PP_2182, ProQ/FinO domain-containing protein, Pseudomonas putida [Q88KV7]

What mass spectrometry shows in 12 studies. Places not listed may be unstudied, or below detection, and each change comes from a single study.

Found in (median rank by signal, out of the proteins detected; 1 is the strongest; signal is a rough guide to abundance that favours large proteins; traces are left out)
* cultured cells; no. 830 of 2000 (12 studies, middle half 760 to 1300)

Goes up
* Pseudomonas putida KT2440 cells in early exponential growth | 30 mM NaF vs no NaF in PP_3125 deletion | 3.8-fold (n=3)
* Pseudomonas putida KT2440 cells in early exponential growth | 0.2 mM NaF vs no NaF in crcB deletion | 2-fold (n=3)
* Pseudomonas putida KT2440 cells | 50 uM PQQ vs DMSO, start-phase culture | 1.6-fold (n=4)
* genome-reduced Pseudomonas putida KT2440 SEM1.4 cells grown on acetate minimal medium | gacA E197K and fabB L77P double mutant vs parental strain, both grown in 100 mM acetate | 1.5-fold (n=4)

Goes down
* Pseudomonas putida KT2440 wild-type strain cultures | acetate vs glucose as carbon source | 3.1-fold (n=3)
* Pseudomonas putida KT2440 engineered strain 2595 | 24 h vs 8 h in deepwell plates | 3.1-fold (n=3)
* Pseudomonas putida KT2440 engineered strain 2595 | 48 h vs 8 h in deepwell plates | 8.4-fold (n=3)
* Pseudomonas putida KT2440 engineered strain 2595 | 24 h vs 8 h in tubes | 2.9-fold (n=3)
* Pseudomonas putida KT2440 engineered strain 2595 | 48 h vs 8 h in tubes | 6.5-fold (n=3)
* Pseudomonas putida KT2440 isoprenol-producing CRISPRi strains | CRISPRi of PP_0812, PP_0815 vs control strain | 1.9-fold (n=3)
* Pseudomonas putida KT2440 CRISPRi strains engineered for isoprenol production | CRISPRi PP_0368+PP_0437 vs control strain | 2.5-fold (n=3)
* Pseudomonas putida KT2440 CRISPRi strains engineered for isoprenol production | CRISPRi PP_0368+PP_0528+PP_0812 vs control strain | 1.5-fold (n=3)
* Pseudomonas putida KT2440 CRISPRi strains engineered for isoprenol production | CRISPRi PP_0368+PP_0751+PP_0812+PP_0815 vs control strain | 2.4-fold (n=3)
* Pseudomonas putida KT2440 CRISPRi strains engineered for isoprenol production | CRISPRi PP_0368+PP_0751+PP_0812 vs control strain | 2.6-fold (n=3); this study has 15 more such comparisons